== MAP2 (Microtubule-associated protein) in Bos taurus [F1MEW3] ==

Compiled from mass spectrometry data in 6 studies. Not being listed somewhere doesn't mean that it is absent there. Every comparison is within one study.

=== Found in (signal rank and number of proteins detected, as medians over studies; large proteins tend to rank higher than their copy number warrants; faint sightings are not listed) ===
- cerebral cortex	#9 of 1200 (1 study)
- arcuate nucleus	#22 of 4300 (1 study)
- vitreous humor	#440 of 1200 (1 study)
- anterior pituitary	#1400 of 3800 (1 study)
- testis	#1600 of 4400 (1 study)

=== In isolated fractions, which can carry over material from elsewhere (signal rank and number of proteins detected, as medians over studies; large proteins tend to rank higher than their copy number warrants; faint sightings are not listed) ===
- rod outer segments, membranes	#330 of 2900 (1 study)